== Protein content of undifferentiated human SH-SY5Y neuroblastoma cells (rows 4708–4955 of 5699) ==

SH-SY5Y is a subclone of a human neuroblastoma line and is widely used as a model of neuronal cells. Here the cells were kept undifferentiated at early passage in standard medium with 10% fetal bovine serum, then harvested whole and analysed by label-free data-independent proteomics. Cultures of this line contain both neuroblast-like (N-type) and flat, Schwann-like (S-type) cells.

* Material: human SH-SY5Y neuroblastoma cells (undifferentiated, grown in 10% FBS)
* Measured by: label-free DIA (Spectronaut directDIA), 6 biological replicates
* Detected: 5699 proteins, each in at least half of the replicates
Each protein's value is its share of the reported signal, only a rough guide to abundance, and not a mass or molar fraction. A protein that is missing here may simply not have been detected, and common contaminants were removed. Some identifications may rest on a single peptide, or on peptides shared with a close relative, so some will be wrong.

Actin-related protein 3B (ACTR3B): 9 ppm; Transmembrane protein 126A (TMEM126A): 9 ppm; Dehydrogenase/reductase SDR family member 1 (DHRS1): 9 ppm; Protein FAM117B (FAM117B): 9 ppm; Bifunctional epoxide hydrolase 2 (EPHX2): 8.9 ppm; N(4)-(beta-N-acetylglucosaminyl)-L-asparaginase (AGA): 8.9 ppm; Enoyl-CoA hydratase domain-containing protein 3, mitochondrial (ECHDC3): 8.9 ppm; E3 ubiquitin-protein ligase MGRN1 (MGRN1): 8.9 ppm; TAF5-like RNA polymerase II p300/CBP-associated factor-associated factor 65 kDa subunit 5L (TAF5L): 8.9 ppm; tRNA 2'-phosphotransferase 1 (TRPT1): 8.9 ppm; General transcription factor IIH subunit 3 (GTF2H3): 8.9 ppm; F-box only protein 7 (FBXO7): 8.9 ppm; Solute carrier family 38 member 10 (SLC38A10): 8.9 ppm; GTP-binding protein 8 (GTPBP8): 8.9 ppm; PAX-interacting protein 1 (PAXIP1): 8.9 ppm.
E3 ubiquitin-protein ligase HECTD3 (HECTD3): 8.9 ppm; Small ribosomal subunit protein mS35 (MRPS35): 8.8 ppm; Iron-sulfur cluster co-chaperone protein HscB (HSCB): 8.8 ppm; Biogenesis of lysosome-related organelles complex 1 subunit 5 (BLOC1S5): 8.8 ppm; Formin-like protein 2 (FMNL2): 8.8 ppm; Phosphatidylinositol-3,5-bisphosphate 3-phosphatase MTMR3 (MTMR3): 8.8 ppm; Large ribosomal subunit protein uL30m (MRPL30): 8.8 ppm; Serine/threonine-protein kinase Chk1 (CHEK1): 8.8 ppm; Tetratricopeptide repeat protein 19, mitochondrial (TTC19): 8.7 ppm; PH-interacting protein (PHIP): 8.7 ppm; Erbin (ERBIN): 8.7 ppm; Serine/threonine-protein kinase PAK 4 (PAK4): 8.7 ppm; Cyclin-Y (CCNY): 8.7 ppm; RIB43A-like with coiled-coils protein 2 (RIBC2): 8.7 ppm; Single-strand selective monofunctional uracil DNA glycosylase (SMUG1): 8.7 ppm.
E3 ubiquitin-protein ligase TRIM32 (TRIM32): 8.7 ppm; Tyrosine-protein kinase ABL2 (ABL2): 8.7 ppm; FHF complex subunit HOOK interacting protein 2A (FHIP2A): 8.7 ppm; 5'-nucleotidase domain-containing protein 3 (NT5DC3): 8.7 ppm; Proline-rich protein 36 (PRR36): 8.7 ppm; Ribosomal protein S6 kinase alpha-1 (RPS6KA1): 8.7 ppm; BUD13 homolog (BUD13): 8.7 ppm; Malonyl-CoA-acyl carrier protein transacylase, mitochondrial (MCAT): 8.6 ppm; CUGBP Elav-like family member 4 (CELF4): 8.6 ppm; Transcriptional adapter 1 (TADA1): 8.6 ppm; Outer dense fiber protein 2 (ODF2): 8.6 ppm; Actin, cytoplasmic 2 (ACTG1): 8.6 ppm; Protein PAT1 homolog 1 (PATL1): 8.6 ppm; Nicotinamide/nicotinic acid mononucleotide adenylyltransferase 1 (NMNAT1): 8.6 ppm; Elongator complex protein 6 (ELP6): 8.6 ppm.
Transcription termination factor 3, mitochondrial (MTERF3): 8.6 ppm; Mannose-6-phosphate isomerase (MPI): 8.6 ppm; Mitochondrial import inner membrane translocase subunit Tim23 (TIMM23/TIMM23B): 8.6 ppm; Dymeclin (DYM): 8.6 ppm; Polyhomeotic-like protein 3 (PHC3): 8.5 ppm; Guanine nucleotide-binding protein G(I)/G(S)/G(O) subunit gamma-11 (GNG11): 8.5 ppm; Tripartite motif-containing protein 3 (TRIM3): 8.5 ppm; E3 ubiquitin-protein ligase makorin-2 (MKRN2): 8.5 ppm; Protein AF1q (MLLT11): 8.5 ppm; Nucleolar pre-ribosomal-associated protein 1 (URB1): 8.5 ppm; Epoxide hydrolase 1 (EPHX1): 8.5 ppm; Thioredoxin-related transmembrane protein 4 (TMX4): 8.5 ppm; Endothelin-converting enzyme 1 (ECE1): 8.5 ppm; Sorting nexin-11 (SNX11): 8.4 ppm; CDP-diacylglycerol--inositol 3-phosphatidyltransferase (CDIPT): 8.4 ppm.
3-keto-steroid reductase/17-beta-hydroxysteroid dehydrogenase 7 (HSD17B7): 8.4 ppm; Large ribosomal subunit protein uL14m (MRPL14): 8.4 ppm; Trophoblast glycoprotein (TPBG): 8.4 ppm; Phospholipid phosphatase-related protein type 4 (PLPPR4): 8.4 ppm; FH1/FH2 domain-containing protein 1 (FHOD1): 8.4 ppm; Midkine (MDK): 8.4 ppm; Mediator of RNA polymerase II transcription subunit 24 (MED24): 8.4 ppm; Zinc transporter ZIP6 (SLC39A6): 8.4 ppm; Alpha-parvin (PARVA): 8.4 ppm; LIM domain-containing protein 1 (LIMD1): 8.4 ppm; Triple functional domain protein (TRIO): 8.4 ppm; Intermembrane lipid transfer protein VPS13A (VPS13A): 8.4 ppm; Tax1-binding protein 1 (TAX1BP1): 8.4 ppm; COMM domain-containing protein 6 (COMMD6): 8.3 ppm; Mediator of RNA polymerase II transcription subunit 8 (MED8): 8.3 ppm.
Protein PIGBOS1 (PIGBOS1): 8.3 ppm; Protein adenylyltransferase SelO, mitochondrial (SELENOO): 8.3 ppm; Myeloid differentiation primary response protein MyD88 (MYD88): 8.3 ppm; Mitochondrial calcium uniporter regulator 1 (MCUR1): 8.3 ppm; Synaptosomal-associated protein 47 (SNAP47): 8.3 ppm; A-kinase anchor protein 13 (AKAP13): 8.3 ppm; Ras-related protein Rab-4B (RAB4B): 8.3 ppm; Disintegrin and metalloproteinase domain-containing protein 28 (ADAM28): 8.3 ppm; Argininosuccinate synthase (ASS1): 8.3 ppm; BRCA1-associated protein (BRAP): 8.3 ppm; Lysine-specific demethylase 6A (KDM6A): 8.3 ppm; Plasminogen receptor (KT) (PLGRKT): 8.3 ppm; Transmembrane protein 87A (TMEM87A): 8.2 ppm; Palmitoyltransferase ZDHHC13 (ZDHHC13): 8.2 ppm; Tudor and KH domain-containing protein (TDRKH): 8.2 ppm.
Splicing factor, arginine/serine-rich 19 (SCAF1): 8.2 ppm; Methylenetetrahydrofolate reductase (NADPH) (MTHFR): 8.2 ppm; General transcription factor IIH subunit 1 (GTF2H1): 8.2 ppm; Translocation protein SEC62 (SEC62): 8.2 ppm; Translocon-associated protein subunit gamma (SSR3): 8.2 ppm; Nuclear factor NF-kappa-B p105 subunit (NFKB1): 8.2 ppm; Protein THEM6 (THEM6): 8.2 ppm; Kelch domain-containing protein 2 (KLHDC2): 8.1 ppm; Golgi-associated PDZ and coiled-coil motif-containing protein (GOPC): 8.1 ppm; Mitochondrial carrier homolog 1 (MTCH1): 8.1 ppm; Vesicle transport protein SFT2C (SFT2D3): 8.1 ppm; Scavenger receptor class B member 1 (SCARB1): 8.1 ppm; Sorting nexin-33 (SNX33): 8.1 ppm; Mitochondrial tRNA methylthiotransferase CDK5RAP1 (CDK5RAP1): 8.1 ppm; Neuronal calcium sensor 1 (NCS1): 8.1 ppm.
GPI-anchor transamidase component PIGU (PIGU): 8.1 ppm; rRNA methyltransferase 1, mitochondrial (MRM1): 8.1 ppm; Centrosomal protein of 131 kDa (CEP131): 8.1 ppm; Homer protein homolog 3 (HOMER3): 8.1 ppm; Glycerol-3-phosphate acyltransferase 1, mitochondrial (GPAM): 8.1 ppm; Nucleoside diphosphate kinase 6 (NME6): 8.1 ppm; Cyclin-dependent kinase 16 (CDK16): 8 ppm; Liprin-alpha-1 (PPFIA1): 8 ppm; Iron-sulfur clusters transporter ABCB7, mitochondrial (ABCB7): 8 ppm; Large ribosomal subunit protein bL34m (MRPL34): 8 ppm; Retinol dehydrogenase 14 (RDH14): 8 ppm; cAMP-dependent protein kinase catalytic subunit beta (PRKACB): 8 ppm; Probable phospholipid-transporting ATPase IIA (ATP9A): 8 ppm; Tapasin (TAPBP): 8 ppm; Rap1 GTPase-activating protein 2 (RAP1GAP2): 8 ppm.
Serine/threonine-protein phosphatase 2A 65 kDa regulatory subunit A beta isoform (PPP2R1B): 8 ppm; Protein arginine N-methyltransferase 9 (PRMT9): 8 ppm; Serine/threonine-protein kinase 38-like (STK38L): 7.9 ppm; Chromosome transmission fidelity protein 18 homolog (CHTF18): 7.9 ppm; Cytochrome c oxidase assembly protein COX11, mitochondrial (COX11): 7.9 ppm; Choline transporter-like protein 1 (SLC44A1): 7.9 ppm; Mitogen-activated protein kinase 8 (MAPK8): 7.9 ppm; Serine/threonine-protein kinase DCLK2 (DCLK2): 7.9 ppm; Allograft inflammatory factor 1-like (AIF1L): 7.9 ppm; 1-phosphatidylinositol 4,5-bisphosphate phosphodiesterase (PLCB4): 7.9 ppm; Conserved oligomeric Golgi complex subunit 2 (COG2): 7.9 ppm; alpha-1,2-Mannosidase (MAN1B1): 7.9 ppm; Arf-GAP with SH3 domain, ANK repeat and PH domain-containing protein 2 (ASAP2): 7.9 ppm; Putative ATP-dependent RNA helicase DHX57 (DHX57): 7.9 ppm; eIF-2-alpha kinase GCN2 (EIF2AK4): 7.9 ppm.
Ubiquitin carboxyl-terminal hydrolase BAP1 (BAP1): 7.8 ppm; CREB-regulated transcription coactivator 2 (CRTC2): 7.8 ppm; 5'-AMP-activated protein kinase subunit beta-2 (PRKAB2): 7.8 ppm; Guanine nucleotide exchange factor C9orf72 (C9orf72): 7.8 ppm; Tetratricopeptide repeat protein 21B (TTC21B): 7.8 ppm; Proton myo-inositol cotransporter (SLC2A13): 7.8 ppm; Non-homologous end-joining factor 1 (NHEJ1): 7.8 ppm; Kinesin-like protein KIF3A (KIF3A): 7.8 ppm; Girdin (CCDC88A): 7.8 ppm; Histone acetyltransferase KAT5 (KAT5): 7.8 ppm; CDC42 small effector protein 2 (CDC42SE2): 7.8 ppm; E3 ubiquitin-protein ligase RNF31 (RNF31): 7.8 ppm; Protein sidekick-1 (SDK1): 7.7 ppm; 1-acyl-sn-glycerol-3-phosphate acyltransferase alpha (AGPAT1): 7.7 ppm; Solute carrier family 35 member B1 (SLC35B1): 7.7 ppm.
Phosphatidylinositide phosphatase SAC2 (INPP5F): 7.7 ppm; Sorbin and SH3 domain-containing protein 1 (SORBS1): 7.7 ppm; RIMS-binding protein 2 (RIMBP2): 7.7 ppm; BCL-6 corepressor (BCOR): 7.7 ppm; E3 ubiquitin-protein ligase UBR2 (UBR2): 7.7 ppm; Sideroflexin-2 (SFXN2): 7.7 ppm; WW domain-containing oxidoreductase (WWOX): 7.7 ppm; Calcium/calmodulin-dependent protein kinase type II subunit gamma (CAMK2G): 7.7 ppm; Meiotic recombination protein REC8 homolog (REC8): 7.7 ppm; Cytochrome c oxidase assembly protein COX20, mitochondrial (COX20): 7.6 ppm; Cullin-7 (CUL7): 7.6 ppm; Disks large homolog 2 (DLG2): 7.6 ppm; GPI-anchor transamidase component PIGS (PIGS): 7.6 ppm; Collagen alpha-2(IV) chain (COL4A2): 7.6 ppm; N(6)-adenosine-methyltransferase non-catalytic subunit METTL14 (METTL14): 7.6 ppm.
Beta-glucuronidase (GUSB): 7.6 ppm; 3',5'-cyclic-AMP phosphodiesterase 4B (PDE4B): 7.6 ppm; 2-hydroxyacyl-CoA lyase 2 (ILVBL): 7.6 ppm; KH homology domain-containing protein 4 (KHDC4): 7.6 ppm; DNA replication complex GINS protein PSF2 (GINS2): 7.6 ppm; Serine/threonine-protein kinase ULK3 (ULK3): 7.6 ppm; WD repeat-containing protein 76 (WDR76): 7.6 ppm; Complement C4-A (C4A): 7.6 ppm; Nuclear factor related to kappa-B-binding protein (NFRKB): 7.5 ppm; Acylphosphatase-2 (ACYP2): 7.5 ppm; Lymphoid-specific helicase (HELLS): 7.5 ppm; ADP-ribosylation factor-like protein 15 (ARL15): 7.5 ppm; Follistatin-related protein 1 (FSTL1): 7.5 ppm; Zinc finger protein 318 (ZNF318): 7.5 ppm; MAP3K12-binding inhibitory protein 1 (MBIP): 7.5 ppm.
LisH domain-containing protein ARMC9 (ARMC9): 7.5 ppm; Casein kinase I isoform gamma-2 (CSNK1G2): 7.5 ppm; Pre-mRNA cleavage complex 2 protein Pcf11 (PCF11): 7.5 ppm; Glycosylated lysosomal membrane protein (GLMP): 7.5 ppm; Tubulin-specific chaperone cofactor E-like protein (TBCEL): 7.4 ppm; E3 ubiquitin-protein ligase CHFR (CHFR): 7.4 ppm; Peptide deformylase, mitochondrial (PDF): 7.4 ppm; Golgin subfamily A member 5 (GOLGA5): 7.4 ppm; Neutral amino acid transporter A (SLC1A4): 7.4 ppm; Plexin-A4 (PLXNA4): 7.4 ppm; Putative lipid scramblase CLPTM1 (CLPTM1): 7.4 ppm; Major vault protein (MVP): 7.4 ppm; Citramalyl-CoA lyase, mitochondrial (CLYBL): 7.4 ppm; BSD domain-containing protein 1 (BSDC1): 7.4 ppm; Nuclear factor 1 C-type (NFIC): 7.4 ppm.
Nuclear factor of activated T-cells, cytoplasmic 3 (NFATC3): 7.4 ppm; Queuine tRNA-ribosyltransferase accessory subunit 2 (QTRT2): 7.3 ppm; Mitochondrial ribonuclease P catalytic subunit (PRORP): 7.3 ppm; Sororin (CDCA5): 7.3 ppm; Collagen alpha-1(VI) chain (COL6A1): 7.3 ppm; Mitochondrial potassium channel (CCDC51): 7.3 ppm; Interferon regulatory factor 3 (IRF3): 7.3 ppm; Disks large homolog 5 (DLG5): 7.3 ppm; Anion exchange protein (SLC4A7): 7.3 ppm; VPS10 domain-containing receptor SorCS1 (SORCS1): 7.3 ppm; Acyl-CoA-binding domain-containing protein 7 (ACBD7): 7.3 ppm; Zinc fingers and homeoboxes protein 1 (ZHX1): 7.2 ppm; Anthrax toxin receptor 2 (ANTXR2): 7.2 ppm; Acyl-CoA-binding domain-containing protein 5 (ACBD5): 7.2 ppm; Mitochondrial adenyl nucleotide antiporter SLC25A25 (SLC25A25): 7.2 ppm.
Autotaxin (ENPP2): 7.2 ppm; Activator of basal transcription 1 (ABT1): 7.2 ppm; GTP-binding protein 10 (GTPBP10): 7.2 ppm; Transmembrane protein 51 (TMEM51): 7.2 ppm; RISC-loading complex subunit TARBP2 (TARBP2): 7.2 ppm; Protein FAM234A (FAM234A): 7.2 ppm; UPF0688 protein C1orf174 (C1orf174): 7.2 ppm; BET1-like protein (BET1L): 7.2 ppm; Protein unc-13 homolog B (UNC13B): 7.2 ppm; LYR motif-containing protein 4 (LYRM4): 7.2 ppm; Rab GTPase-activating protein 1-like (RABGAP1L): 7.2 ppm; Lysophospholipid acyltransferase LPCAT4 (LPCAT4): 7.2 ppm; Telomeric repeat-binding factor 2 (TERF2): 7.1 ppm; CDK2-associated and cullin domain-containing protein 1 (CACUL1): 7.1 ppm; Disintegrin and metalloproteinase domain-containing protein 17 (ADAM17): 7.1 ppm.
Son of sevenless homolog 1 (SOS1): 7.1 ppm; Nuclear envelope pore membrane protein POM 121C (POM121C/POM121): 7.1 ppm; ADP-ribosylation factor-like protein 6 (ARL6): 7.1 ppm; Unconventional myosin-XIX (MYO19): 7.1 ppm; Serine/threonine-protein phosphatase 2A 56 kDa regulatory subunit beta isoform (PPP2R5B): 7.1 ppm; Golgin subfamily A member 7 (GOLGA7): 7.1 ppm; Lymphocyte function-associated antigen 3 (CD58): 7.1 ppm; Lysophosphatidylcholine acyltransferase 2 (LPCAT2): 7 ppm; Muscarinic acetylcholine receptor M3 (CHRM3): 7 ppm; Protein BANP (BANP): 7 ppm; Nidogen-1 (NID1): 7 ppm; Ras-related protein Rap-1A (RAP1A): 7 ppm; Paxillin (PXN): 7 ppm; Methylated-DNA--protein-cysteine methyltransferase (MGMT): 7 ppm; RNA-binding protein 45 (RBM45): 7 ppm.
Zinc finger protein 687 (ZNF687): 7 ppm; Constitutive coactivator of PPAR-gamma-like protein 2 (FAM120C): 7 ppm; Deoxycytidylate deaminase (DCTD): 7 ppm; Neurogranin (NRGN): 7 ppm; BRD4-interacting chromatin-remodeling complex-associated protein (BICRA): 7 ppm; SPATS2-like protein (SPATS2L): 7 ppm; Ensconsin (MAP7): 7 ppm; RNA-binding protein 34 (RBM34): 7 ppm.